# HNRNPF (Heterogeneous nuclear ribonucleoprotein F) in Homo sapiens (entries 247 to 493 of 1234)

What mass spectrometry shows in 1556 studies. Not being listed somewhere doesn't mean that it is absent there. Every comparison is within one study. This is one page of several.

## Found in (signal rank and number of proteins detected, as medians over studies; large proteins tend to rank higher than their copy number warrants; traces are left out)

A375 cells	no. 350 of 5600 (16 studies, middle half 300 to 440)
intrahepatic cholangiocarcinoma cell lines	no. 240 of 2700 (1 study)
H9 embryonic stem cells	no. 310 of 4600 (1 study)
Patu-T cells	no. 240 of 2800 (1 study)
PC-3 cells	no. 350 of 5800 (10 studies, middle half 320 to 490)
giant cell tumor of bone cells	no. 390 of 7000 (1 study)
Hs 766T cells	no. 230 of 2400 (2 studies, 220 to 240)
patient-derived tumoroids	no. 380 of 6600 (1 study)
A549-hACE2 cells (Homo sapiens with Severe acute respiratory syndrome coronavirus 2)	no. 380 of 6700 (1 study)
C1R cells	no. 220 of 2200 (1 study)
HMEC-1 cells	no. 270 of 3300 (1 study)
tumor-associated macrophages	no. 320 of 4700 (2 studies, 170 to 470)
A549-hACE2 cells	no. 380 of 6700 (1 study)
U2OS cells	no. 330 of 4800 (20 studies, middle half 140 to 490)
SH-SY5Y cells	no. 400 of 7100 (16 studies, middle half 310 to 480)
neurons	no. 360 of 5800 (1 study)
A431 cells	no. 370 of 6200 (4 studies, 86 to 520)
cortical plate	no. 240 of 2600 (1 study)
lung adenocarcinoma cells	no. 400 of 7100 (2 studies, 220 to 580)
AML blasts	no. 360 of 5800 (2 studies, 120 to 600)
P12-ICHIKAWA cells	no. 280 of 3300 (1 study)
LN-229 cells	no. 260 of 2900 (1 study)
OVCAR-3 cells	no. 410 of 7300 (3 studies, 120 to 430)
SNU-475 cells	no. 150 of 1000 (1 study)
BT-474 cells	no. 370 of 5800 (4 studies, 200 to 780)
A2780 cells	no. 380 of 6100 (4 studies, 120 to 1100)
HPAC cells	no. 240 of 2400 (3 studies, 180 to 620)
BT-549 cells	no. 370 of 5900 (4 studies, 250 to 1200)
tumor pericytes	no. 360 of 5600 (1 study)
HBEC3-KT cells	no. 330 of 4600 (1 study)
SQ20B cells	no. 280 of 3200 (1 study)
LPS141 cells	no. 400 of 6600 (1 study)
pancreatic cancer cell lines	no. 290 of 3500 (1 study)
SCaBER cells	no. 370 of 5400 (1 study)
CuFi-5 cells	no. 300 of 3700 (1 study)
ovarian tumor	no. 430 of 7300 (3 studies, 380 to 640)
BJ-5ta cells	no. 400 of 6400 (1 study)
liver sinusoidal endothelial cells	no. 420 of 6800 (1 study)
oral squamous cell carcinoma tissue	no. 210 of 1700 (1 study)
AsPC-1 cells	no. 320 of 4000 (3 studies, 130 to 680)
MKL-1 cells (Homo sapiens with Merkel cell polyomavirus)	no. 320 of 3900 (1 study)
A549-ACE2 cells	no. 380 of 5700 (3 studies, 240 to 970)
iPSC-derived myoblasts	no. 380 of 5700 (1 study)
neural stem cell spheroids	no. 260 of 2600 (1 study)
Huh7 xenograft tumor (Homo sapiens with Mus musculus)	no. 340 of 4400 (1 study)
iPS cells	no. 300 of 3400 (5 studies, 220 to 570)
MDA-MB-436 cells	no. 210 of 1600 (1 study)
regulatory T cells	no. 280 of 3100 (1 study)
anterior lens capsule	no. 380 of 5500 (1 study)
HepAD38 cells	no. 340 of 4400 (1 study)
trophoblast stem cells	no. 370 of 5200 (2 studies, 320 to 420)
nasal epithelium ALI culture	no. 340 of 4300 (1 study)
pancreatic duct-like organoids	no. 370 of 5200 (2 studies, 310 to 440)
A673 cells	no. 400 of 5900 (2 studies, 380 to 420)
bone marrow leukemic blasts	no. 240 of 2200 (1 study)
organotypic epidermis	no. 430 of 6700 (1 study)
metastatic pancreatic ductal adenocarcinoma tumor	no. 440 of 7000 (1 study)
SKOV3-IP1 cells	no. 420 of 6300 (1 study)
U251 cells	no. 390 of 5400 (3 studies, 220 to 410)
endothelial colony forming cells	no. 480 of 8300 (1 study)
MOLM-13 cells	no. 370 of 4800 (4 studies, 81 to 590)
RPMI-8226 cells	no. 370 of 4900 (3 studies, 140 to 460)
HepG2 cells	no. 410 of 5800 (21 studies, middle half 290 to 570)
SCC13 cells	no. 350 of 4400 (1 study)
A549 cells	no. 420 of 6100 (32 studies, middle half 300 to 530)
THP-1 cells (Homo sapiens with Semliki Forest virus)	no. 380 of 4900 (1 study)
ECRF24 cells	no. 310 of 3300 (1 study)
cholangiocytes	no. 470 of 7500 (1 study)
olfactory neuroepithelial cells	no. 290 of 2900 (1 study)
SeAx cells	no. 320 of 3500 (1 study)
umbilical vein endothelial cells	no. 350 of 4100 (6 studies, 160 to 510)
VL-17A cells	no. 420 of 6100 (1 study)
intestinal epithelial cell monolayers	no. 400 of 5500 (1 study)
Caki-2 cells	no. 250 of 2100 (2 studies, 240 to 260)
PANC-1 and stellate cell co-culture	no. 260 of 2200 (1 study)
endometrial organoids	no. 180 of 1100 (1 study)
prostate cancer cells	no. 370 of 4500 (4 studies, 130 to 700)
Merkel cell carcinoma xenograft tumor (Homo sapiens with Mus musculus)	no. 560 of 11000 (1 study)
NB4 cells	no. 380 of 4900 (2 studies, 300 to 470)
A549 cells (Homo sapiens with Severe acute respiratory syndrome coronavirus 2)	no. 350 of 4100 (4 studies, 290 to 360)
2102Ep cells	no. 310 of 3200 (1 study)
honeycomb cyst airway	no. 330 of 3500 (1 study)
monocyte-derived mature dendritic cells (Homo sapiens with Human alphaherpesvirus 1)	no. 340 of 3900 (1 study)
BEAS-2B cells	no. 280 of 2500 (3 studies, 200 to 640)
MCF7-TR cells	no. 310 of 3100 (1 study)
NUGC cells	no. 260 of 2200 (1 study)
Ishikawa cells	no. 410 of 5400 (2 studies, 280 to 530)
small airway	no. 280 of 2600 (1 study)
ACH-3P cells	no. 280 of 2600 (1 study)
HaCaT cells	no. 270 of 2300 (10 studies, middle half 200 to 420)
A375R cells	no. 420 of 5600 (1 study)
brain endothelial cells	no. 520 of 8500 (1 study)
MEG-01 cells	no. 480 of 7300 (2 studies, 390 to 570)
diffuse intrinsic pontine glioma cells	no. 290 of 2600 (1 study)
451Lu cells	no. 360 of 4000 (1 study)
HK-2 cells (Homo sapiens with Severe acute respiratory syndrome coronavirus 2)	no. 370 of 4300 (1 study)
nasal epithelium ALI culture (Homo sapiens with Severe acute respiratory syndrome coronavirus 2)	no. 370 of 4300 (1 study)
HFF-1 cells (Homo sapiens with Monkeypox virus)	no. 310 of 3000 (1 study)
MEL202 R625G-DEG cells	no. 500 of 7900 (1 study)
Burkitt lymphoma tumor	no. 400 of 4900 (1 study)
OV231 cells	no. 480 of 7200 (1 study)
SK-OV-3 cells	no. 360 of 3900 (5 studies, 160 to 1500)
SK-N-BE(2) cells	no. 460 of 6600 (2 studies, 300 to 630)
mature monocyte-derived dendritic cells	no. 360 of 3800 (1 study)
cancer-associated fibroblasts	no. 470 of 6700 (2 studies, 390 to 560)
WaGa cells (Homo sapiens with Merkel cell polyomavirus)	no. 370 of 4200 (1 study)
H1944 cells	no. 300 of 2700 (1 study)
THP-1 cells	no. 390 of 4400 (19 studies, middle half 310 to 730)
astrocytes (Homo sapiens with Human immunodeficiency virus 1 with Severe acute respiratory syndrome coronavirus 2)	no. 440 of 5600 (1 study)
iPSC-derived cardiomyocytes	no. 400 of 4600 (8 studies, middle half 280 to 620)
monocytes (Homo sapiens with Zika virus)	no. 310 of 2800 (1 study)
H4 cells	no. 420 of 5100 (1 study)
N/TERT-1 keratinocytes	no. 490 of 6900 (1 study)
JSQ-3 cells	no. 340 of 3300 (1 study)
H441 cells	no. 510 of 7600 (3 studies, 460 to 730)
telencephalic organoids	no. 450 of 5900 (1 study)
conventional CD4+ T cells	no. 320 of 3000 (1 study)
B cells	no. 320 of 2900 (3 studies, 210 to 640)
ARPE-19 cells	no. 480 of 6600 (2 studies, 390 to 570)
RH36 cells	no. 390 of 4300 (1 study)
HSMM-C3 cells	no. 380 of 4100 (1 study)
cancer cell lines	no. 500 of 6900 (2 studies, 220 to 770)
PL45 cells	no. 300 of 2500 (1 study)
skin tumor	no. 350 of 3500 (2 studies, 210 to 500)
NB1 cells	no. 540 of 8300 (2 studies, 370 to 720)
cardiac endothelial cells	no. 550 of 8400 (1 study)
LNCaP-abl cells	no. 260 of 1900 (1 study)
epidermis of skin equivalent	no. 360 of 3700 (1 study)
CD8+ T cells	no. 290 of 2400 (4 studies, 120 to 480)
HUVEC-CS cells	no. 460 of 5900 (1 study)
SW1990 cells	no. 500 of 7000 (1 study)
pericytes	no. 490 of 6500 (1 study)
MDA-MB-231 cells	no. 390 of 4100 (40 studies, middle half 250 to 560)
Huh7 cells	no. 500 of 6900 (13 studies, middle half 230 to 600)
blastocyst	no. 460 of 5800 (1 study)
GP2d cells	no. 480 of 6200 (1 study)
H292 cells	no. 250 of 1700 (1 study)
MAST109 cells	no. 570 of 8700 (1 study)
upper respiratory tract swabs (Homo sapiens with Severe acute respiratory syndrome coronavirus 2)	no. 210 of 1200 (1 study)
SK-N-BE(2)-C cells	no. 420 of 4700 (1 study)
oral squamous cell carcinoma	no. 420 of 4600 (1 study)
JJN-3 cells	no. 570 of 8400 (1 study)
low-density neutrophils	no. 350 of 3200 (1 study)
bone marrow	no. 380 of 3800 (2 studies, 310 to 460)
HFE cells	no. 250 of 1700 (1 study)
colorectal adenoma	no. 450 of 5200 (2 studies, 190 to 710)
kidney endothelial cells	no. 580 of 8500 (1 study)
Huh7 cells (Homo sapiens with Dengue virus)	no. 270 of 1800 (1 study)
Huh-7 Lunet cells	no. 330 of 2700 (1 study)
IMR-32 cells	no. 360 of 3200 (1 study)
NCI-H1650 cells	no. 360 of 3300 (1 study)
lymphoblastoid cells	no. 380 of 3600 (2 studies, 310 to 450)
aortic smooth muscle cells	no. 460 of 5300 (1 study)
CD4+CCR6+ T cells	no. 450 of 5000 (1 study)
lung endothelial cells	no. 590 of 8500 (1 study)
RD cells	no. 560 of 7700 (2 studies, 380 to 750)
kidney organoids	no. 400 of 3800 (2 studies, 120 to 680)
VM-Cub-1 cells	no. 320 of 2400 (1 study)
intermediate monocytes	no. 410 of 4100 (1 study)
H1688 cells	no. 300 of 2200 (1 study)
tonsil	no. 390 of 3600 (2 studies, 350 to 430)
A-498 cells	no. 480 of 5300 (2 studies, 270 to 680)
NCI-H838 cells	no. 370 of 3100 (1 study)
small intestine epithelium	no. 200 of 890 (1 study)
MCF10A cells	no. 380 of 3400 (11 studies, middle half 250 to 560)
prostate	no. 330 of 2500 (4 studies, 260 to 610)
monocyte-derived mature dendritic cells	no. 410 of 3900 (1 study)
OV81.2 cells	no. 560 of 7200 (1 study)
brain microvascular endothelial cells	no. 460 of 4900 (5 studies, 290 to 620)
differentiated neurons	no. 370 of 3200 (1 study)
monocytes	no. 360 of 2900 (4 studies, 220 to 520)
GAMG cells	no. 550 of 7000 (2 studies, 260 to 850)
ovarian carcinoma	no. 440 of 4400 (1 study)
breast tumor	no. 380 of 3200 (9 studies, middle half 190 to 640)
renal proximal tubular epithelial cells (Homo sapiens with BK polyomavirus)	no. 580 of 7500 (1 study)
HFFF-TERT fibroblasts (Homo sapiens with human cytomegalovirus)	no. 510 of 5800 (1 study)
A1847 cells	no. 450 of 4400 (1 study)
liver metastasis	no. 570 of 7000 (1 study)
OMM2.3 cells	no. 390 of 3300 (1 study)
ABC-1 cells	no. 390 of 3300 (1 study)
spleen	no. 390 of 3200 (1 study)
Ewing sarcoma cells	no. 580 of 7300 (1 study)
low-grade serous ovarian carcinoma cell lines	no. 500 of 5500 (1 study)
melanoma	no. 580 of 7300 (3 studies, 260 to 700)
transplanted colon organoids	no. 470 of 4700 (1 study)
osteosarcoma cells	no. 580 of 7100 (1 study)
pancreatic tumor	no. 490 of 5100 (4 studies, 430 to 520)
Mast97 cells	no. 640 of 8700 (1 study)
lentoid bodies	no. 640 of 8700 (1 study)
AC16 cells	no. 550 of 6500 (2 studies, 510 to 590)
triple-negative breast cancer cells	no. 330 of 2300 (1 study)
epidermal keratinocytes	no. 380 of 2900 (3 studies, 270 to 430)
HaCaT cells (Homo sapiens with Human alphaherpesvirus 1)	no. 530 of 5800 (1 study)
iPSC-derived neural cells	no. 630 of 8300 (1 study)
medulloblastoma	no. 610 of 7700 (2 studies, 340 to 880)
liver endothelial cells	no. 640 of 8400 (1 study)
BE(2)-C cells	no. 520 of 5400 (2 studies, 240 to 790)
ovarian clear cell carcinoma cells	no. 550 of 6100 (1 study)
exocrine pancreas parenchyma	no. 350 of 2500 (1 study)
neural stem cells	no. 640 of 8400 (2 studies, 500 to 790)
iPSC-derived retinal pigment epithelium	no. 610 of 7600 (1 study)
92-1 cells	no. 380 of 2900 (1 study)
differentiated SH-SY5Y cells	no. 260 of 1300 (1 study)
lung	no. 400 of 3200 (10 studies, middle half 350 to 640)
renal proximal tubular epithelial cells	no. 610 of 7500 (1 study)
THP-1 cells (Homo sapiens with Mycobacterium marinum)	no. 390 of 3100 (1 study)
tumor	no. 560 of 6200 (1 study)
SK-MEL-28 cells	no. 600 of 7000 (2 studies, 450 to 740)
HUVEC	no. 560 of 6000 (7 studies, 270 to 850)
RERF-LC-KJ cells	no. 410 of 3300 (1 study)
HCA2 fibroblasts	no. 320 of 2000 (1 study)
BJ fibroblasts	no. 360 of 2500 (1 study)
stem cell-derived islets	no. 490 of 4700 (1 study)
LNCaP AI cells	no. 590 of 6700 (1 study)
LM2 cells	no. 620 of 7400 (1 study)
pancreatic β-like cell spheroids	no. 350 of 2400 (1 study)
cervical squamous cell carcinoma cells	no. 580 of 6300 (1 study)
astrocytes (Homo sapiens with Severe acute respiratory syndrome coronavirus 2)	no. 550 of 5600 (1 study)
circulating osteoprogenitor cells	no. 390 of 2900 (1 study)
BPH1 cells	no. 290 of 1600 (1 study)
skin organoid epidermis	no. 620 of 7100 (1 study)
GSC456 glioblastoma stem cells	no. 620 of 7000 (1 study)
D283 Med cells	no. 730 of 9600 (1 study)
HEL cells	no. 550 of 5500 (1 study)
bladder cancer cell lines	no. 520 of 4900 (1 study)
C3A cells	no. 440 of 3400 (1 study)
PEO1 cells	no. 600 of 6300 (1 study)
blood outgrowth endothelial cells	no. 690 of 8300 (1 study)
NT2 cells	no. 590 of 6100 (2 studies, 450 to 730)
293T cells	no. 550 of 5400 (2 studies, 160 to 950)
pancreatic cancer cells	no. 600 of 6300 (3 studies, 220 to 1000)
1BR3-hTERT cells	no. 650 of 7400 (1 study)
HD-MB03 cells	no. 500 of 4300 (2 studies, 110 to 890)
CHME3 cells	no. 470 of 3800 (1 study)
rectal cancer	no. 480 of 4000 (1 study)
HCCLM3 cells	no. 580 of 5800 (1 study)
iPSC-derived cardiomyocyte differentiation culture	no. 500 of 4400 (1 study)
MKN cells	no. 360 of 2200 (1 study)
jejunal mucosa	no. 620 of 6400 (1 study)
CHLA-266 cells	no. 400 of 2700 (1 study)
Panc 10.05 cells	no. 570 of 5500 (1 study)
SK-HEP-1 cells	no. 470 of 3600 (1 study)
H226 cells	no. 430 of 3100 (1 study)
articular chondrocytes	no. 660 of 7200 (1 study)
RPE1 cells	no. 430 of 3000 (5 studies, 150 to 640)
keratinocytes	no. 500 of 4100 (6 studies, 260 to 1200)
MO3.13 cells	no. 340 of 1800 (4 studies, 210 to 1000)